**Metabolites in bronchoalveolar lavage fluid of C57BL/6 mice four weeks after intratracheal bleomycin versus saline**

Adult male C57BL/6 mice received intratracheal bleomycin or saline, and bronchoalveolar lavage fluid was collected four weeks later, during the fibrotic phase of the injury. Cells were removed from the fluid by centrifugation, and metabolites were profiled by hydrophilic-interaction chromatography with negative-mode mass spectrometry. Bleomycin damages DNA in lung epithelial cells, which triggers injury and inflammation that progress to scarring of the lung.

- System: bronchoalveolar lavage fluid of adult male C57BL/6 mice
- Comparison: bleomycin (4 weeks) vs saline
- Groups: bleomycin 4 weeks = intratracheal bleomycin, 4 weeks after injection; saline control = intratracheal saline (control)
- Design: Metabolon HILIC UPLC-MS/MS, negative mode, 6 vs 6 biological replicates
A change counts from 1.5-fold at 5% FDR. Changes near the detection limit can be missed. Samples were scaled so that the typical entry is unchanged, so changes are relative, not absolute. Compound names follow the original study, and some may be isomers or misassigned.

Of 49 compounds compared, 3 were higher and 2 lower in “bleomycin 4 weeks” than in “saline control”.

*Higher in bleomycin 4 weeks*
metabolite,fold change,consistent replicates,q
"2,6-Dihydroxybenzoic acid",5.4×,6/6,5e-07
PI 18:0/20:4,2.2×,6/6,2e-05
Cholesterol sulfate,1.7×,6/6,0.003

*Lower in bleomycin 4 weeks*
molecule,fold change,consistent replicates,q
Xanthine,3.6×,6/6,0.04
Glyceric acid,1.7×,6/6,0.02

Xanthine, a purine breakdown product, is about 3.6-fold lower. Cholesterol sulfate and the arachidonate-containing phosphatidylinositol PI 18:0/20:4 are higher. The increases in perfluorooctanesulfonic acid and 2,6-dihydroxybenzoic acid point to blood-borne compounds reaching the injured airspace, since neither is made by mouse cells.